# Proteome of unstimulated human blood-monocyte-derived macrophages after 48 hours in culture (rows 1–197 of 1380)

Human peripheral blood mononuclear cells were cultured for seven days with human serum and M-CSF, which drives monocytes to become macrophages. The resulting cells were then left without IFNγ or IL-4 for 48 hours. They served as the baseline for IFNγ or IL-4 stimulation, and for comparison with macrophage-like cells derived from the THP-1 and BLaER1 leukemia lines.

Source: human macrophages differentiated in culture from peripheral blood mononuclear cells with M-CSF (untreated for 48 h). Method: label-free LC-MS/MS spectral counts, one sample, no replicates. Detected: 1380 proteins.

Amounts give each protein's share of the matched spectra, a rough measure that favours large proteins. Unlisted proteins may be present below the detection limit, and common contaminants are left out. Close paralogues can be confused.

1. AHNAK — 13000 ppm
2. VIM — 11000 ppm
3. PLEC — 11000 ppm
4. FLNA — 9800 ppm
5. ACTB — 8300 ppm
6. MYH9 — 7200 ppm
7. TLN1 — 5500 ppm
8. IQGAP1 — 5000 ppm
9. DYNC1H1 — 4800 ppm
10. MYOF — 4700 ppm
11. LCP1 — 4100 ppm
12. PKM — 3600 ppm
13. CLTC — 3500 ppm
14. ANXA2 — 3300 ppm
15. ACTN4 — 3200 ppm
16. HSP90AA1 — 3000 ppm
17. ACTN1 — 3000 ppm
18. MSN — 2900 ppm
19. IQGAP2 — 2900 ppm
20. LRP1 — 2600 ppm
21. HSPA8 — 2600 ppm
22. HSPA5 — 2600 ppm
23. PGK1 — 2600 ppm
24. HSPA9 — 2500 ppm
25. CALR — 2500 ppm
26. LMNA — 2400 ppm
27. P4HB — 2300 ppm
28. HSP90B1 — 2300 ppm
29. SPTAN1 — 2300 ppm
30. PDIA3 — 2200 ppm
31. G6PD — 2200 ppm
32. GSN — 2200 ppm
33. ATP5F1B — 2100 ppm
34. FLNB — 2100 ppm
35. ENO1 — 2000 ppm
36. LAP3 — 2000 ppm
37. EEF1A1 — 2000 ppm
38. GAPDH — 2000 ppm
39. HK3 — 2000 ppm
40. RRBP1 — 2000 ppm
41. ATP1A1 — 2000 ppm
42. UBA1 — 2000 ppm
43. ACSL1 — 2000 ppm
44. ALDOA — 2000 ppm
45. SOD2 — 1900 ppm
46. VCL — 1900 ppm
47. LTA4H — 1900 ppm
48. ANXA1 — 1900 ppm
49. ACO2 — 1900 ppm
50. PDCD6IP — 1900 ppm
51. WDR1 — 1900 ppm
52. TGM2 — 1900 ppm
53. HADHA — 1900 ppm
54. PDIA4 — 1900 ppm
55. FBP1 — 1900 ppm
56. ANXA4 — 1800 ppm
57. IMMT — 1800 ppm
58. TUBA1B — 1800 ppm
59. SAMHD1 — 1800 ppm
60. LRPPRC — 1800 ppm
61. CCT8 — 1700 ppm
62. FERMT3 — 1700 ppm
63. PTPRC — 1700 ppm
64. TUBB — 1700 ppm
65. MVP — 1700 ppm
66. ATP5F1A — 1700 ppm
67. ANXA6 — 1700 ppm
68. GDI2 — 1700 ppm
69. PLIN2 — 1700 ppm
70. ITGB2 — 1700 ppm
71. LONP1 — 1700 ppm
72. VCP — 1700 ppm
73. TFRC — 1700 ppm
74. CAP1 — 1700 ppm
75. ITGAM — 1700 ppm
76. GPI — 1700 ppm
77. APOBR — 1700 ppm
78. ATP6V1A — 1700 ppm
79. DCTN1 — 1700 ppm
80. PTPN6 — 1700 ppm
81. FASN — 1700 ppm
82. GANAB — 1600 ppm
83. RNPEP — 1600 ppm
84. EEF2 — 1600 ppm
85. CNDP2 — 1600 ppm
86. TKT — 1600 ppm
87. HSPD1 — 1600 ppm
88. NPEPPS — 1600 ppm
89. NSF — 1600 ppm
90. CTSD — 1600 ppm
91. SPTBN1 — 1600 ppm
92. AP1B1 — 1600 ppm
93. HK1 — 1600 ppm
94. ACADVL — 1600 ppm
95. KTN1 — 1500 ppm
96. ALB — 1500 ppm
97. TWF2 — 1500 ppm
98. HSPA1A — 1500 ppm
99. STAT1 — 1500 ppm
100. WARS1 — 1500 ppm
101. COPA — 1500 ppm
102. OGDH — 1500 ppm
103. EPRS1 — 1500 ppm
104. RPN1 — 1500 ppm
105. SQOR — 1500 ppm
106. ATP2A2 — 1500 ppm
107. PC — 1500 ppm
108. ERAP1 — 1400 ppm
109. PRDX1 — 1400 ppm
110. ACLY — 1400 ppm
111. EHD4 — 1400 ppm
112. ATP6V1B2 — 1400 ppm
113. CAND1 — 1400 ppm
114. MTHFD1 — 1400 ppm
115. DPYSL2 — 1400 ppm
116. STIP1 — 1400 ppm
117. EIF3A — 1400 ppm
118. YWHAE — 1400 ppm
119. CANX — 1400 ppm
120. PGD — 1400 ppm
121. ARHGAP25 — 1400 ppm
122. YARS1 — 1400 ppm
123. NAGK — 1400 ppm
124. ANXA5 — 1400 ppm
125. IDH1 — 1400 ppm
126. VAT1 — 1400 ppm
127. NIBAN2 — 1400 ppm
128. SERPINB1 — 1400 ppm
129. ANXA11 — 1400 ppm
130. CCT5 — 1400 ppm
131. PYGL — 1400 ppm
132. SLC25A24 — 1400 ppm
133. ANPEP — 1400 ppm
134. TPM4 — 1300 ppm
135. PABPC1 — 1300 ppm
136. KPNB1 — 1300 ppm
137. LSP1 — 1300 ppm
138. CYFIP1 — 1300 ppm
139. ME2 — 1300 ppm
140. GPD2 — 1300 ppm
141. ARPC2 — 1300 ppm
142. UGGT1 — 1300 ppm
143. VPS35 — 1300 ppm
144. HSPA4 — 1300 ppm
145. NNT — 1300 ppm
146. ERO1A — 1200 ppm
147. NCL — 1200 ppm
148. TPI1 — 1200 ppm
149. CAT — 1200 ppm
150. TCIRG1 — 1200 ppm
151. CPT2 — 1200 ppm
152. TALDO1 — 1200 ppm
153. PFN1 — 1200 ppm
154. ITGAX — 1200 ppm
155. PRDX6 — 1200 ppm
156. TYMP — 1200 ppm
157. LGALS3 — 1200 ppm
158. PSMC5 — 1200 ppm
159. HSD17B4 — 1200 ppm
160. CKAP4 — 1200 ppm
161. CCT2 — 1200 ppm
162. ACO1 — 1200 ppm
163. MX1 — 1200 ppm
164. DDX5 — 1200 ppm
165. MYO1F — 1200 ppm
166. MYO9B — 1200 ppm
167. DCTN2 — 1100 ppm
168. PSMD2 — 1100 ppm
169. AKR1A1 — 1100 ppm
170. MDH2 — 1100 ppm
171. MAN2B1 — 1100 ppm
172. USP5 — 1100 ppm
173. ACTR3 — 1100 ppm
174. PI4K2A — 1100 ppm
175. HADHB — 1100 ppm
176. NCF2 — 1100 ppm
177. CFL1 — 1100 ppm
178. SND1 — 1100 ppm
179. HYOU1 — 1100 ppm
180. GNAI2 — 1100 ppm
181. GSTO1 — 1100 ppm
182. HDLBP — 1100 ppm
183. LMNB1 — 1100 ppm
184. HNRNPK — 1100 ppm
185. CSTB — 1100 ppm
186. CAPG — 1100 ppm
187. TNS3 — 1100 ppm
188. GLUD1 — 1100 ppm
189. EEA1 — 1100 ppm
190. LARS1 — 1100 ppm
191. IDH2 — 1100 ppm
192. ACAA2 — 1100 ppm
193. CA2 — 1100 ppm
194. APOA1 — 1100 ppm
195. SNX2 — 1100 ppm
196. XRCC6 — 1100 ppm
197. PPP2R1A — 1100 ppm

Values are each protein's share of all spectra in the sample, not absolute amounts, and the cells come from a single donor. Large cytoskeletal and scaffold proteins such as AHNAK, plectin, filamin-A, myosin-9 and talin-1 lead the list, which partly reflects spectral counting favouring long proteins. Myeloid and macrophage features are evident in plastin-2, hexokinase-3, the scavenger receptor LRP1, myoferlin, leukotriene A-4 hydrolase and the NADPH oxidase subunit NCF4. Manganese superoxide dismutase and long-chain acyl-CoA synthetase 1 also rank high.